Title: RPS14 (Ribosomal protein S14) in Equus caballus [F6XLM5]

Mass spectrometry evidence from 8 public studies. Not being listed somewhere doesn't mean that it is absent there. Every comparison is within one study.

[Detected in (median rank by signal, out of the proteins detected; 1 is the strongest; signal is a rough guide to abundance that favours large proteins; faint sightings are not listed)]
• superficial digital flexor tendon  #330 of 4600 (1 study)
• common digital extensor tendon  #380 of 3800 (1 study)
• articular cartilage  #350 of 3000 (1 study)
• deep digital flexor tendon  #490 of 3900 (1 study)
• endometrium  #460 of 2000 (1 study)
• dental pulp  #340 of 880 (1 study)
• myofibroblasts  #660 of 3200 (1 study)
• right ventricle  #920 of 4600 (1 study)
• left ventricle  #820 of 3600 (2 studies, 740 to 910)
• left atrium  #870 of 3100 (3 studies, 780 to 1100)
• right atrium  #1200 of 3900 (2 studies, 1100 to 1300)